== Daphnia magna APZ42_011508 (Actin-related protein) [A0A0P5CCT3] ==

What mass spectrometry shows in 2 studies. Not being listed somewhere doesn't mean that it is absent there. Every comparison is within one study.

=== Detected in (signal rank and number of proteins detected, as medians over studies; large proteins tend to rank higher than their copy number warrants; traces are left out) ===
  gut | #440 of 5000 (1 study)
  whole organism | #680 of 2300 (1 study)
  whole body | #1000 of 4400 (1 study)